## PON2 (Serum paraoxonase/arylesterase 2) in Bos taurus [Q58DS7]

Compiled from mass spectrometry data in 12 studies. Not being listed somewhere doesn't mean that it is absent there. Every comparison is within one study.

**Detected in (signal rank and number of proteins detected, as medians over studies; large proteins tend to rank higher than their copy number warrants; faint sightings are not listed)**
- myoblasts | no. 730 of 4800 (1 study)
- testis | no. 920 of 4400 (1 study)
- embryo | no. 670 of 1700 (1 study)
- anterior pituitary | no. 1000 of 3800 (1 study)
- granulosa cells | no. 1700 of 4100 (1 study)
- cumulus cells | no. 1300 of 2100 (1 study)
- arcuate nucleus | no. 1900 of 4300 (1 study)
- rumen epithelium | no. 2000 of 3000 (1 study)
- MDBK cells | no. 2100 of 3100 (1 study)
- MDBK cells (Bos taurus with Caprine alphaherpesvirus 1) | no. 2100 of 3100 (1 study)
- kidney | no. 2800 of 5200 (1 study)

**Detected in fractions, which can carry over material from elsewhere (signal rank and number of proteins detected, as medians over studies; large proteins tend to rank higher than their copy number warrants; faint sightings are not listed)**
- rod outer segments, membranes | no. 750 of 2900 (1 study)

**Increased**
- conventional differentiation medium vs undifferentiated myoblasts in myoblast medium [primary bovine myoblast lines derived from skeletal muscle and expanded in culture]: 1.8-fold (n=2)

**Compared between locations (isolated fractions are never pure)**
- outer cortex region 1 vs outer cortex region 2 [insoluble fraction of lens cortex fiber cells from bovine lenses]: 2.4-fold higher (n=4)